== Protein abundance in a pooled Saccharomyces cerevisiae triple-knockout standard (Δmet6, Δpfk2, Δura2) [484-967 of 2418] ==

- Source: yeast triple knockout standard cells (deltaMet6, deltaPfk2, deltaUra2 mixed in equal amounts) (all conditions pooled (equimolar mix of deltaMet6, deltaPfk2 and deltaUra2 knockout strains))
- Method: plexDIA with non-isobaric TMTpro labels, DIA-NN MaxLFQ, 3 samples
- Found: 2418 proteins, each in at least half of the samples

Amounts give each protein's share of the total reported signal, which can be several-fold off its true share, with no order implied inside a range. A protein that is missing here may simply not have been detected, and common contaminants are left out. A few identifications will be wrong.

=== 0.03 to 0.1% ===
Alanine--glyoxylate aminotransferase 1 (AGX1); Altered inheritance rate of mitochondria protein 29 (AIM29); Protein APA1 (APA1); Aminopeptidase 2, mitochondrial (APE2); Dynein light chain 1, cytoplasmic (DYN2); Deoxyhypusine synthase (DYS1); Sterol 24-C-methyltransferase ERG6 (ERG6); Enolase-related protein 1 (ERR1); Enoyl-[acyl-carrier-protein] reductase, mitochondrial (ETR1); Protein FMP52, mitochondrial (FMP52); Peroxisomal hydratase-dehydrogenase-epimerase (FOX2); Phenylalanine--tRNA ligase beta subunit (FRS1); Phenylalanine--tRNA ligase alpha subunit (FRS2); Eukaryotic translation initiation factor 2 subunit gamma (GCD11); Elongation factor 3B (HEF3); Histidine--tRNA ligase, mitochondrial (HTS1); Acetolactate synthase catalytic subunit, mitochondrial (ILV2); Homocitrate synthase, mitochondrial (LYS21); NAD(P)H-hydrate epimerase (NNR1); Probable proteasome subunit alpha type-7 (PRE10); Proteasome subunit alpha type-3 (PRE9); 26S proteasome regulatory subunit RPN1 (RPN1).
Coatomer subunit beta' (SEC27); Eukaryotic translation initiation factor 2 subunit alpha (SUI2); Trehalose-phosphatase (TPS2); Very-long-chain enoyl-CoA reductase (TSC13); Uncharacterized protein YNL195C (YNL195C); Probable quinone oxidoreductase (ZTA1).

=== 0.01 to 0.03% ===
Alanine/arginine aminopeptidase (AAP1); Acetyl-coenzyme A synthetase 2 (ACS2); Bifunctional purine biosynthesis protein ADE16 (ADE16); Phosphoribosylaminoimidazole carboxylase (ADE2); Amidophosphoribosyltransferase (ADE4); NADP-dependent alcohol dehydrogenase 6 (ADH6); Hsp90 co-chaperone AHA1 (AHA1); Protein AIM2 (AIM2); Altered inheritance of mitochondria protein 41, mitochondrial (AIM41); Probable electron transfer flavoprotein subunit alpha, mitochondrial (AIM45); Altered inheritance of mitochondria protein 9, mitochondrial (AIM9); Actin-interacting protein 1 (AIP1); Aldehyde dehydrogenase [NAD(P)+] 1 (ALD2); D-arabinono-1,4-lactone oxidase (ALO1); Aspartyl aminopeptidase 4 (APE4); Adenine phosphoribosyltransferase 1 (APT1); ABC transporter ATP-binding protein ARB1 (ARB1); Actin-related protein 2/3 complex subunit 5 (ARC15); Actin-related protein 2/3 complex subunit 4 (ARC19); Actin-related protein 2/3 complex subunit 2 (ARC35); Actin-related protein 2/3 complex subunit 1 (ARC40); Argininosuccinate synthase (ARG1); Argininosuccinate lyase (ARG4).
ADP-ribosylation factor-like protein 1 (ARL1); Pentafunctional AROM polypeptide (ARO1); Transaminated amino acid decarboxylase (ARO10); Chorismate synthase ARO2 (ARO2); Phospho-2-dehydro-3-deoxyheptonate aldolase, phenylalanine-inhibited (ARO3); Actin-related protein 2 (ARP2); Actin-related protein 3 (ARP3); L-asparaginase 1 (ASP1); Mitofissin (ATG44); Autophagy-related protein 8 (ATG8); Ammonia transport outward protein 2 (ATO2); Ammonia transport outward protein 3 (ATO3); ATP synthase subunit J, mitochondrial (ATP18); ATP synthase subunit K, mitochondrial (ATP19); Branched-chain-amino-acid aminotransferase, mitochondrial (BAT1); Myosin tail region-interacting protein MTI1 (BBC1); (R,R)-butanediol dehydrogenase (BDH1); 3-hydroxyanthranilate 3,4-dioxygenase (BNA1); Kynureninase (BNA5); Phosphopantothenate--cysteine ligase CAB2 (CAB2); Cap-associated protein CAF20 (CAF20); Protein CAJ1 (CAJ1); F-actin-capping protein subunit alpha (CAP1).
F-actin-capping protein subunit beta (CAP2); H/ACA ribonucleoprotein complex subunit CBF5 (CBF5); T-complex protein 1 subunit gamma (CCT3); T-complex protein 1 subunit delta (CCT4); T-complex protein 1 subunit epsilon (CCT5); T-complex protein 1 subunit zeta (CCT6); T-complex protein 1 subunit eta (CCT7); T-complex protein 1 subunit theta (CCT8); Cell division control protein 12 (CDC12); Cell division control protein 3 (CDC3); Hsp90 co-chaperone Cdc37 (CDC37); Cell division control protein 42 (CDC42); Histone H2A.Z-specific chaperone CHZ1 (CHZ1); Citrate synthase 3, mitochondrial (CIT3); Clathrin light chain (CLC1); Clustered mitochondria protein 1 (CLU1); Calcium/calmodulin-dependent protein kinase II (CMK2); Coatomer subunit alpha (COP1); Cytochrome c oxidase subunit 13, mitochondrial (COX13); Cytochrome c oxidase assembly protein COX14 (COX14); Cytochrome c oxidase subunit 5A, mitochondrial (COX5A); Cytochrome c oxidase subunit 9, mitochondrial (COX9); Carbamoyl phosphate synthase arginine-specific large chain (CPA2).
Carboxypeptidase S (CPS1); Exportin-1 (CRM1); Coronin-like protein (CRN1); Cu(2+) suppressing and bleomycin sensitive protein 1 (CUB1); Ubiquitin-binding protein CUE5 (CUE5); L-lactate dehydrogenase (cytochrome) (CYB2); Cytochrome c isoform 2 (CYC7); ATP-dependent RNA helicase DBP5 (DBP5); ATP-dependent RNA helicase DED1 (DED1); RNA polymerase II degradation factor 1 (DEF1); ATP-dependent RNA helicase DHH1 (DHH1); D-lactate dehydrogenase [cytochrome] 1, mitochondrial (DLD1); Dynamin-related protein DNM1 (DNM1); 2-deoxyglucose-6-phosphate phosphatase 2 (DOG2); Diphthine methyl ester synthase (DPH5); Dolichol-phosphate mannosyltransferase (DPM1); D-aminoacyl-tRNA deacylase (DTD1); Deoxyuridine 5'-triphosphate nucleotidohydrolase (DUT1); Inactive metallocarboxypeptidase ECM14 (ECM14); Glutathione S-transferase omega-like 2 (ECM4); EH domain-containing and endocytosis protein 1 (EDE1); Eisosome protein 1 (EIS1); ER membrane protein complex subunit 1 (EMC1).
Putative glucokinase-2 (EMI2); Endosomal protein P24B (EMP24); C-8 sterol isomerase ERG2 (ERG2); Squalene synthase ERG9 (ERG9); Protein ERP1 (ERP1); Endoplasmic reticulum vesicle protein 25 (ERV25); ER-derived vesicles protein ERV29 (ERV29); ER-derived vesicles protein ERV46 (ERV46); Peptidyl-prolyl cis-trans isomerase ESS1 (ESS1); Long-chain-fatty-acid--CoA ligase 4 (FAA4); Cytosine deaminase (FCY1); Ferulic acid decarboxylase 1 (FDC1); Formate dehydrogenase 1 (FDH1); Hsp70 nucleotide exchange factor FES1 (FES1); Mitochondrial fission 1 protein (FIS1); SUR7 family protein FMP45 (FMP45); Putative redox protein FMP46, mitochondrial (FMP46); FK506-binding protein 4 (FPR4); Eukaryotic translation initiation factor 5B (FUN12); Uracil phosphoribosyltransferase (FUR1); Glutamate decarboxylase (GAD1); Major capsid protein (gag); Probable 1,3-beta-glucanosyltransferase GAS3 (GAS3).
1,3-beta-glucanosyltransferase GAS5 (GAS5); Aminomethyltransferase, mitochondrial (GCV1); Glycine dehydrogenase (decarboxylating), mitochondrial (GCV2); Glycerol 2-dehydrogenase (NADP(+)) (GCY1); Glycogen debranching enzyme (GDB1); NADP-specific glutamate dehydrogenase 1 (GDH1); Rab GDP-dissociation inhibitor (GDI1); ATPase GET3 (GET3); Glutamine--fructose-6-phosphate aminotransferase [isomerizing] (GFA1); Protein GIR2 (GIR2); Serine/threonine-protein phosphatase PP1-2 (GLC7); Glutamine--tRNA ligase (GLN4); Hydroxyacylglutathione hydrolase, cytoplasmic isozyme (GLO2); Glyoxylate reductase 1 (GOR1); Glycerol-3-phosphate dehydrogenase [NAD(+)] 2, mitochondrial (GPD2); Glycerol-1-phosphate phosphohydrolase 2 (GPP2); Glycerol-3-phosphate O-acyltransferase 2 (GPT2); Glutathione peroxidase-like peroxiredoxin 1 (GPX1); GRASP65 homolog protein 1 (GRH1); Monothiol glutaredoxin-3 (GRX3); Glucose-signaling factor 2 (GSF2); Inosine triphosphate pyrophosphatase (HAM1); Hsp90 co-chaperone HCH1 (HCH1).
Eukaryotic translation initiation factor 3 subunit J (HCR1); Uroporphyrinogen decarboxylase (HEM12); Ferrochelatase, mitochondrial (HEM15); Delta-aminolevulinic acid dehydratase (HEM2); Fatty aldehyde dehydrogenase HFD1 (HFD1); ATP phosphoribosyltransferase (HIS1); Histidinol-phosphate aminotransferase (HIS5); Imidazole glycerol phosphate synthase hisHF (HIS7); High mobility group protein 1 (HMO1); Hypoxanthine-guanine phosphoribosyltransferase (HPT1); Nuclear polyadenylated RNA-binding protein 4 (HRP1); 30 kDa heat shock protein (HSP30); Heat shock protein 78, mitochondrial (HSP78); Isopentenyl-diphosphate delta-isomerase (IDI1); Very-long-chain 3-oxoacyl-CoA reductase (IFA38); Threonine dehydratase, mitochondrial (ILV1); Inosine-5'-monophosphate dehydrogenase 4 (IMD4); Inositol-3-phosphate synthase (INO1); Benzil reductase ((S)-benzoin forming) IRC24 (IRC24); Increased sodium tolerance protein 2 (IST2); Iron sulfur cluster assembly protein 1, mitochondrial (ISU1); Importin subunit beta-1 (KAP95); Oxysterol-binding protein homolog 4 (KES1).
Leucine aminopeptidase 2 (LAP2); Cysteine proteinase 1, mitochondrial (LAP3); 3-isopropylmalate dehydratase (LEU1); La protein homolog (LHP1); Deoxyhypusine hydroxylase (LIA1); LAS seventeen-binding protein 3 (LSB3); Succinate--CoA ligase [ADP-forming] subunit alpha, mitochondrial (LSC1); LSM1-LSM7 complex subunit LSM1 (LSM1); Protein LSO2 (LSO2); Saccharopine dehydrogenase [NAD(+), L-lysine-forming] (LYS1); Homoisocitrate dehydrogenase, mitochondrial (LYS12); Saccharopine dehydrogenase [NADP(+), L-glutamate-forming] (LYS9); Mitochondrial acidic protein MAM33 (MAM33); Methionine aminopeptidase 2 (MAP2); Protein kinase MCK1 (MCK1); Putative mitochondrial cysteine synthase (MCY1); Signal transduction protein MDG1 (MDG1); Malate dehydrogenase, peroxisomal (MDH3); Mitochondrial distribution and morphology protein 38 (MDM38); Ubiquitin-like protein MDY2 (MDY2); Methionine--tRNA ligase, cytoplasmic (MES1); Homocysteine/cysteine synthase (MET17); Folylpolyglutamate synthase (MET7).
GrpE protein homolog, mitochondrial (MGE1); Mitochondrial genome maintenance protein MGM101 (MGM101); MEMO1 family protein MHO1 (MHO1); MICOS complex subunit MIC10 (MIC10); MICOS complex subunit MIC19 (MIC19); Ubiquitin-conjugating enzyme variant MMS2 (MMS2); Large ribosomal subunit protein bL12m (MNP1); Mitochondrial peculiar membrane protein 1 (MPM1); Maintenance of telomere capping protein 1 (MTC1); Methylenetetrahydrofolate dehydrogenase [NAD(+)] (MTD1); Diphosphomevalonate decarboxylase (MVD1); Myosin-2 (MYO2); Probable 26S proteasome regulatory subunit p27 (NAS2); Probable 26S proteasome regulatory subunit p28 (NAS6); Multisite-specific tRNA:(cytosine-C(5))-methyltransferase (NCL1); NADPH--cytochrome P450 reductase (NCP1); External NADH-ubiquinone oxidoreductase 2, mitochondrial (NDE2); [NU+] prion formation protein 1 (NEW1); Cysteine desulfurase, mitochondrial (NFS1); NifU-like protein, mitochondrial (NFU1); H/ACA ribonucleoprotein complex subunit NHP2 (NHP2); Non-histone chromosomal protein 6A (NHP6A); NGG1-interacting factor 3 (NIF3).
Eukaryotic translation initiation factor 3 subunit C (NIP1); ATP-dependent (S)-NAD(P)H-hydrate dehydratase (NNR2); Nucleolar complex protein 2 (NOC2); rRNA 2'-O-methyltransferase fibrillarin (NOP1); Nucleolar protein 56 (NOP56); Nucleolar protein 58 (NOP58); Pescadillo homolog (NOP7); Nicotinate phosphoribosyltransferase (NPT1); Nucleoporin NSP1 (NSP1); Cytosolic neutral trehalase (NTH1); Nuclear migration protein NUM1 (NUM1); Mitochondrial 2-oxodicarboxylate carrier 1 (ODC1); Oxysterol-binding protein homolog 7 (OSH7); Polyamine N-acetyltransferase 1 (PAA1); Protease A inhibitor 3 (PAI3); Proteasome chaperone 1 (PBA1); Probable 2-methylcitrate dehydratase (PDH1); Pyridoxamine 5'-phosphate oxidase (PDX3); Peroxisomal membrane protein PMP27 (PEX11); Phosphatidylglycerol phospholipase C (PGC1); Prohibitin-2 (PHB2); Constitutive acid phosphatase (PHO3); Inorganic phosphate transporter PHO86 (PHO86).
SRP-independent targeting protein 3 (PHO88); CDP-diacylglycerol--inositol 3-phosphatidyltransferase (PIS1); Lysophospholipase 1 (PLB1); Plasma membrane ATPase 2 (PMA2); Dolichyl-phosphate-mannose--protein mannosyltransferase 2 (PMT2); FACT complex subunit POB3 (POB3); Proliferating cell nuclear antigen (POL30); Pore membrane protein of 33 kDa (POM33); Acyl-coenzyme A oxidase (POX1); Proteasome subunit beta type-4 (PRE1); Proteasome subunit beta type-5 (PRE2); Proteasome subunit beta type-1 (PRE3); Proteasome subunit beta type-7 (PRE4); Proteasome subunit alpha type-6 (PRE5); Proteasome subunit alpha type-4 (PRE6); Proteasome subunit alpha type-2 (PRE8); Ribose-phosphate pyrophosphokinase 1 (PRS1); Ribose-phosphate pyrophosphokinase 3 (PRS3); Eukaryotic translation initiation factor 3 subunit B (PRT1); Importin subunit beta-3 (PSE1); Nuclear and cytoplasmic polyadenylated RNA-binding protein PUB1 (PUB1); Proteasome subunit beta type-2 (PUP1); Proteasome subunit alpha type-5 (PUP2).
Proteasome subunit beta type-3 (PUP3); Delta-1-pyrroline-5-carboxylate dehydrogenase, mitochondrial (PUT2); Pyruvate carboxylase 2 (PYC2); Cytochrome b-c1 complex subunit 8, mitochondrial (QCR8); Cytochrome b-c1 complex subunit 9, mitochondrial (QCR9); UDP-N-acetylglucosamine pyrophosphorylase (QRI1); Ras-like protein 2 (RAS2); Regulator of calcineurin 2 (RCN2); Rho GDP-dissociation inhibitor (RDI1); Coatomer subunit delta (RET2); Replication factor A protein 1 (RFA1); Protein RFS1 (RFS1); GTP-binding protein RHO3 (RHO3); 3,4-dihydroxy-2-butanone 4-phosphate synthase (RIB3); Cytochrome b-c1 complex subunit Rieske, mitochondrial (RIP1); Ribose-5-phosphate isomerase (RKI1); Translation initiation factor RLI1 (RLI1); Ran GTPase-activating protein 1 (RNA1); [PIN+] prion protein RNQ1 (RNQ1); DNA-directed RNA polymerase II subunit RPB3 (RPB3); DNA-directed RNA polymerases I, II, and III subunit RPABC3 (RPB8); Ribulose-phosphate 3-epimerase (RPE1); Eukaryotic translation initiation factor 3 subunit A (RPG1).
Large ribosomal subunit protein eL24B (RPL24B); 26S proteasome regulatory subunit RPN10 (RPN10); Ubiquitin carboxyl-terminal hydrolase RPN11 (RPN11); 26S proteasome regulatory subunit RPN12 (RPN12); 26S proteasome regulatory subunit RPN2 (RPN2); 26S proteasome regulatory subunit RPN3 (RPN3); 26S proteasome regulatory subunit RPN5 (RPN5); 26S proteasome regulatory subunit RPN6 (RPN6); 26S proteasome regulatory subunit RPN7 (RPN7); 26S proteasome regulatory subunit RPN8 (RPN8); 26S proteasome regulatory subunit RPN9 (RPN9); DNA-directed RNA polymerase II subunit RPB1 (RPO21); 26S proteasome regulatory subunit 7 homolog (RPT1); 26S proteasome regulatory subunit 4 homolog (RPT2); 26S proteasome subunit RPT4 (RPT4); 26S proteasome regulatory subunit 6A (RPT5); 26S proteasome regulatory subunit 8 homolog (RPT6); Ribosome quality control complex subunit 2 (RQC2); RuvB-like protein 2 (RVB2); Reduced viability upon starvation protein 161 (RVS161); Phosphatidylinositol-3-phosphatase SAC1 (SAC1); Homocysteine S-methyltransferase 2 (SAM4); Proteasome subunit alpha type-1 (SCL1).
Protein SCM4 (SCM4); Protein SCP160 (SCP160); Probable family 17 glucosidase SCW4 (SCW4); Succinate dehydrogenase [ubiquinone] cytochrome b subunit, mitochondrial (SDH3); Succinate dehydrogenase [ubiquinone] cytochrome b small subunit, mitochondrial (SDH4); Protein phosphatase 1 regulatory subunit SDS22 (SDS22); Alpha-soluble NSF attachment protein (SEC17); Coatomer subunit gamma (SEC21); Protein transport protein SEC23 (SEC23); Protein transport protein SEC24 (SEC24); Coatomer subunit beta (SEC26); Coatomer subunit epsilon (SEC28); Protein transport protein SEC31 (SEC31); Ras-related protein SEC4 (SEC4); D-3-phosphoglycerate dehydrogenase 2 (SER33); Protein arginine N-methyltransferase SFM1 (SFM1); Sedoheptulose 1,7-bisphosphatase (SHB17); Outer spore wall assembly protein SHE10 (SHE10); UBX domain-containing protein 1 (SHP1); Secretory component protein SHR3 (SHR3); Suppressor of kinetochore protein 1 (SKP1); Synaptobrevin homolog 2 (SNC2); 13 kDa ribonucleoprotein-associated protein (SNU13).
Pyridoxal 5'-phosphate synthase subunit SNZ1 (SNZ1); 6-phosphogluconolactonase-like protein 1 (SOL1); 6-phosphogluconolactonase-like protein 2 (SOL2); Endoplasmic reticulum transmembrane helix translocase (SPF1); Sporulation-specific wall maturation protein (SPS100); Peroxisomal 2,4-dienoyl-CoA reductase SPS19 [(3E)-enoyl-CoA-producing] (SPS19); FACT complex subunit SPT16 (SPT16); Importin subunit alpha (SRP1); Protein SSO2 (SSO2); Protein SSP120 (SSP120); CAAX prenyl protease 1 (STE24); Nuclear cap-binding protein complex subunit 1 (STO1); Dolichyl-diphosphooligosaccharide--protein glycosyltransferase subunit STT3 (STT3); Invertase 2 (SUC2); Eukaryotic translation initiation factor 2 subunit beta (SUI3); Eukaryotic peptide chain release factor subunit 1 (SUP45); Ceramide-binding protein SVF1 (SVF1); Transcription initiation factor TFIID subunit 14 (TAF14); Tricalbin-1 (TCB1); Tricalbin-3 (TCB3); T-complex protein 1 subunit alpha (TCP1); Probable ATP-dependent kinase TDA10 (TDA10); Homoserine kinase (THR1).
Eukaryotic translation initiation factor 4B (TIF3); Eukaryotic translation initiation factor 3 subunit G (TIF35); Eukaryotic initiation factor 4F subunit p150 (TIF4631); Eukaryotic translation initiation factor 5 (TIF5); Eukaryotic translation initiation factor 6 (TIF6); ATP synthase subunit e, mitochondrial (TIM11); Mitochondrial import inner membrane translocase subunit TIM50 (TIM50); Mitochondrial import inner membrane translocase subunit TIM9 (TIM9); Protein TMA108 (TMA108); Translation machinery-associated protein 20 (TMA20); Translation machinery-associated protein 22 (TMA22); Translation machinery-associated protein 7 (TMA7); Probable circularly permuted 1,3-beta-glucanase YJL171C (TOH1); Mitochondrial import receptor subunit TOM20 (TOM20); Mitochondrial import receptor subunit TOM22 (TOM22); Mitochondrial import receptor subunit TOM40 (TOM40); Mitochondrial import receptor subunit TOM70 (TOM70); Protein phosphatase PP2A regulatory subunit A (TPD3); cAMP-dependent protein kinase type 1 (TPK1); Tropomyosin-1 (TPM1); Tropomyosin-2 (TPM2); Trehalose synthase complex regulatory subunit TPS3 (TPS3); SAGA complex/NuA4 acetyltransferase complex subunit TRA1 (TRA1).
Anthranilate synthase component 1 (TRP2); Multifunctional tryptophan biosynthesis protein (TRP3); Thioredoxin-3, mitochondrial (TRX3); Tubulin alpha-3 chain (TUB3); General transcriptional corepressor TUP1 (TUP1); Golgi apparatus membrane protein TVP18 (TVP18); Ubiquitin-conjugating enzyme E2 13 (UBC13); Ubiquitin-conjugating enzyme E2-16 kDa (UBC5); Ubiquitin carboxyl-terminal hydrolase 6 (UBP6); Succinate-semialdehyde dehydrogenase [NADP(+)] (UGA2); Dihydroorotase (URA4); Orotate phosphoribosyltransferase 1 (URA5); Uridylate kinase (URA6); U3 small nucleolar RNA-associated protein 9 (UTP9); Vacuolar protein 8 (VAC8); Protein VHS2 (VHS2); Vacuolar import and degradation protein 27 (VID27); V-type proton ATPase subunit C (VMA5); V-type proton ATPase subunit d (VMA6); V-type proton ATPase subunit F (VMA7); V-type proton ATPase subunit D (VMA8); V-type proton ATPase subunit a, vacuolar isoform (VPH1); Vacuolar protein sorting-associated protein 21 (VPS21).
Vacuolar transporter chaperone complex subunit 4 (VTC4); Xanthine phosphoribosyltransferase 1 (XPT1); 5'-3' exoribonuclease 1 (XRN1); Putative mitochondrial carnitine O-acetyltransferase (YAT1); Pyridoxal phosphate homeostasis protein (YBL036C); Uncharacterized protein YBR053C (YBR053C); Uncharacterized glycosyl hydrolase YBR056W (YBR056W); Uncharacterized protein YBR126W-A (YBR126W-A); UPF0303 protein YBR137W (YBR137W); Casein kinase I homolog 2 (YCK2); Putative carboxymethylenebutenolidase (YDL086W); Uncharacterized membrane protein YDL218W (YDL218W); Endoplasmic reticulum transmembrane protein 1 (YET1); Endoplasmic reticulum transmembrane protein 3 (YET3); Uncharacterized peptidase YFR006W (YFR006W); Eukaryotic translation initiation factor 2A (YGR054W); Uncharacterized protein YGR130C (YGR130C); Putative elongation factor 1 gamma homolog (YGR201C); Citrate/oxoglutarate carrier protein (YHM2); Uncharacterized trans-sulfuration enzyme YHR112C (YHR112C); Protein YIM1 (YIM1); S-formylglutathione hydrolase (YJL068C); Uncharacterized oxidoreductase YJR096W (YJR096W).
Monoglyceride lipase (YJU3); Free methionine-R-sulfoxide reductase (YKL069W); Uncharacterized oxidoreductase YKL107W (YKL107W); IML2-like protein YKR018C (YKR018C); Uncharacterized protein YML079W (YML079W); Uncharacterized membrane protein YML131W (YML131W); Damage-control phosphatase YMR027W (YMR027W); Uncharacterized protein YMR074C (YMR074C); UPF0659 protein YMR090W (YMR090W); Abasic site processing protein YMR114C (YMR114C); Uncharacterized protein YMR196W (YMR196W); Alpha-ketoglutarate dehydrogenase subunit 4, mitochondrial (YMR31); Uncharacterized protein YMR315W (YMR315W); Uncharacterized vacuolar membrane protein YNL115C (YNL115C); Uncharacterized plasma membrane protein YNL194C (YNL194C); Uncharacterized protein YNL208W (YNL208W); Cysteine--tRNA ligase (YNL247W); UPF0674 endoplasmic reticulum membrane protein YNR021W (YNR021W); Uncharacterized mitochondrial outer membrane protein YPR098C (YPR098C); Pyridoxamine 5'-phosphate oxidase homolog (YPR172W); GTP-binding protein YPT32/YPT11 (YPT32); GTP-binding protein YPT52 (YPT52); Protein YRO2 (YRO2).
ADP-ribose pyrophosphatase (YSA1); Glucose-6-phosphate 1-dehydrogenase (ZWF1).

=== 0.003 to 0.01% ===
Actin-related protein 2/3 complex subunit 3 (ARC18); Nicotinate-nucleotide pyrophosphorylase [carboxylating] (BNA6); T-complex protein 1 subunit beta (CCT2); Sideroflexin FSF1 (FSF1); Golgi to ER traffic protein 4 (GET4); Putative nitroreductase HBN1 (HBN1); ATP-dependent permease MDL2, mitochondrial (MDL2); Mitochondrial intermembrane space import and assembly protein 40 (MIA40); Presequence translocated-associated motor subunit PAM17, mitochondrial (PAM17); Actin cytoskeleton-regulatory complex protein PAN1 (PAN1); Dolichyl-phosphate-mannose--protein mannosyltransferase 1 (PMT1); Glutamine-dependent NAD(+) synthetase (QNS1); Transcription elongation factor SPT6 (SPT6); Translation machinery-associated protein 17 (TMA17); Prephenate dehydrogenase [NADP(+)] (TYR1); Ubiquitin-conjugating enzyme E2 1 (UBC1); Prenylated Rab acceptor 1 (YIP3).